# CCN3, CCN family member 3, Homo sapiens [P48745]

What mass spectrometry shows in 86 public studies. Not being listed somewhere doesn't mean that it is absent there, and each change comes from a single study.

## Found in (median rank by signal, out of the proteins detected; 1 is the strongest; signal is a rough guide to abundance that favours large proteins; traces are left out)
• urine	no. 190 of 810 (10 studies, middle half 140 to 300)
• cerebrospinal fluid	no. 270 of 860 (21 studies, middle half 220 to 320)
• amniotic fluid	no. 390 of 1700 (2 studies, 53 to 730)
• nucleus pulposus	no. 350 of 830 (1 study)
• outer annulus fibrosus	no. 490 of 1500 (1 study)
• sweat	no. 410 of 920 (2 studies, 400 to 410)
• NP/inner annulus fibrosus	no. 460 of 990 (1 study)
• inner annulus fibrosus	no. 520 of 970 (1 study)
• prostate	no. 980 of 2500 (1 study)
• carotid atherosclerotic plaque	no. 1300 of 4400 (1 study)
• carotid artery	no. 940 of 2200 (1 study)
• thoracic aorta	no. 1700 of 6800 (1 study)
• semen	no. 730 of 1300 (2 studies, 310 to 1200)
• aortic valve	no. 1600 of 3800 (1 study)
• infrarenal aorta	no. 1400 of 2300 (1 study)
• bronchoalveolar lavage fluid	no. 1300 of 2000 (1 study)
• sperm	no. 2400 of 5600 (2 studies, 490 to 4200)
• cerebral organoids	no. 3500 of 6100 (1 study)
• adrenal gland	no. 3600 of 6300 (3 studies, 1500 to 3900)
• SK-MEL-2 cells	no. 5400 of 8000 (1 study)
• HFFF-TERT fibroblasts (Homo sapiens with Human betaherpesvirus 5)	no. 5300 of 7800 (1 study)

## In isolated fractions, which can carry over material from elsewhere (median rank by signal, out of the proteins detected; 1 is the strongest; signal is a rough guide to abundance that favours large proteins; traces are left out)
• ASC52telo cells, extracellular vesicles	no. 94 of 3700 (1 study)
• aorta, heparin cation exchange peak	no. 86 of 1900 (1 study)
• amniotic fluid, depleted of abundant proteins (Homo sapiens with Human cytomegalovirus)	no. 100 of 960 (1 study)
• HS-5 cells, culture medium	no. 260 of 1900 (1 study)
• cerebrospinal fluid, depleted of abundant proteins	no. 230 of 1500 (2 studies, 220 to 240)
• iPSC-derived astrocytes, culture medium	no. 360 of 3100 (1 study)
• LN-308 cells, culture medium	no. 210 of 1100 (1 study)
• colorectal cancer organoids, culture medium	no. 390 of 3700 (1 study)
• HaCaT cells, culture medium	no. 250 of 1300 (1 study)
• HCT116 cells, culture medium	no. 360 of 2500 (1 study)
• cerebrospinal fluid, bead-enriched fraction	no. 250 of 880 (1 study)
• aorta, whole extract	no. 300 of 1200 (1 study)
• RKO cells, culture medium	no. 410 of 2200 (1 study)
• MDA-MB-231 cells, culture medium	no. 480 of 2800 (2 studies, 460 to 500)
• HEK293 cells, culture medium	no. 380 of 1300 (1 study)
• cancer-associated fibroblasts, culture medium	no. 770 of 4100 (1 study)
• SW480 cells, culture medium	no. 640 of 2200 (1 study)
• lung cancer cell lines, culture medium	no. 1100 of 4100 (1 study)

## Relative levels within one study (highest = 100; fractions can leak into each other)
• lung cancer cell lines culture medium 100, cancer-associated fibroblasts culture medium 92, colorectal cancer cell lines culture medium 48, pancreatic cancer cell lines culture medium 36
• NCI-H1975 cells culture medium 100, NCI-H23 cells culture medium 11, NCI-H1437 cells culture medium 7
• fractions of aorta: heparin cation exchange peak 100, whole extract 7, anion exchange late peak 1

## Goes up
• human Calu-3 lung adenocarcinoma cells; ancestral SARS-CoV-2 (7 days) vs UV-inactivated ancestral virus: 1.7× (n=3)
• human Calu-3 lung adenocarcinoma cells; ancestral SARS-CoV-2 (7 days) vs not infected: 1.7× (n=3)
• human Calu-3 lung adenocarcinoma cells; alpha variant SARS-CoV-2 (7 days) vs not infected: 2.3× (n=3)
• cultured human cells (FamB set); Torin plus ATR inhibitor vs Torin alone: 3.8× (n=4)
• secreted proteins in conditioned medium of cultured human cells; STM METTL3 inhibitor vs DMSO: 2.1× (n=4)
• human fibroblast cells; Sendai virus (6 h) vs uninfected: 1.3× (n=2)
• human fibroblast cells; Sendai virus (8 h) vs uninfected: 1.6× (n=2)
• human HepG2 cells; simvastatin (25 µM, 48 h) vs vehicle control: quantified only in simvastatin (n=3, technical repeats)
• human MDA-MB-231 breast cancer cells; palbociclib (7 days) vs DMSO, in serum-containing medium: 1.9× (n=2)
• human MDA-MB-231 breast cancer cells; palbociclib (7 days) vs DMSO, serum-free medium for the last 24 h: 2.6× (n=3)
• serum-free culture medium of human MDA-MB-231 breast cancer cells; palbociclib (7 days) vs DMSO: 1.8× (n=3)
• human PC3 cells; compound T (48 h) vs DMSO: 1.7× (n=3)
• human induced pluripotent stem cell-derived retinal pigment epithelium monolayers; 48 h after enzymatic dissociation vs undissociated monolayer: 1.8× (n=3)
• human SK-MEL-2 melanoma cells; CDS2 knockout vs control sgRNA: 2.2× (n=4)
• human U2OS cells; Bardoxolone vs DMSO: 1.7× (n=4)
• secreted proteins in culture medium of human WI-26 fibroblasts; GRASP55 knockout vs wild type: 2.9× (n=4)

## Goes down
• adrenal gland tissue from children; adrenocortical tumour vs normal adrenal tissue: 2.2× (n=32)
• albumin-depleted amniotic fluid from pregnant women; about 31-33 weeks vs about 20 weeks of gestation: 1.5× (n=7)
• albumin-depleted amniotic fluid from pregnant women; about 31-33 weeks vs about 26 weeks of gestation: 1.7× (n=7)
• amniotic fluid supernatant from human fetal pregnancies; myelomeningocele vs healthy fetuses: 1.6× (n=18)
• cerebrospinal fluid from human donors; 0.1% blood spike-in vs no blood: 1.8× (n=4)
• cerebrospinal fluid from human patients; subarachnoid hemorrhage vs control: 1.6× (n=4)
• cultured human cells (FamB set); Torin plus CK2 inhibitor vs Torin alone: 1.7× (n=4)
• human induced pluripotent stem cells 201B7 vs human dermal fibroblasts HDF1388 in culture; iPSC 201B7 vs parental dermal fibroblasts: quantified only in Fibroblasts (n=3)
• infrarenal abdominal aorta tissue from human adults; aneurysm tissue without thrombus vs control aorta: 8× (n=5)
• conditioned medium of human LX-2 hepatic stellate cell line; TGF-β1 vs untreated: 2.2× (n=4)
• human NCI-H1944 lung adenocarcinoma cells; IFN-γ (48 h) vs no IFN-γ, both with PTP4A1 siRNA: 1.5× (n=3)
• human U2OS cells; EL133 vs DMSO: 2× (n=4)
• human U2OS cells; EL133 vs Bardoxolone: 3.4× (n=4)
• culture supernatant of human U937 cells; IDN-6556 added to TNF plus Smac mimetic (3 h): 3.1× (n=4)
• culture supernatant of human U937 cells; TNF plus Smac mimetic plus IDN-6556 (7 h) vs untreated: quantified only in untreated 7h (n=4)

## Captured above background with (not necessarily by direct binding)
• culture medium of human 293T cells; biotinylated glycoproteins vs non-biotinylated background, parental cells: quantified only in PAR secretome (n=4)

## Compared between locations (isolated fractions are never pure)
• guanidine-HCl extracts of thoracic aortic aneurysm tissue from patients; anion exchange late peak vs protein extract: 12× lower (n=3)
• guanidine-HCl extracts of thoracic aortic aneurysm tissue from patients; anion exchange early peak vs protein extract: 4.3× lower (n=3)
• guanidine-HCl extracts of thoracic aortic aneurysm tissue from patients; heparin cation exchange peak vs protein extract: 16× higher (n=4)
• Homo sapiens culture medium; CAF secretome vs colorectal cancer cell secretome: 1.7× higher (n=9)
• Homo sapiens cerebrospinal fluid; extracellular vesicles vs input CSF: 3.9× lower (n=2, technical repeats)
• Homo sapiens; subacromial bursa vs supraspinatus tendon: 3.7× lower (n=7)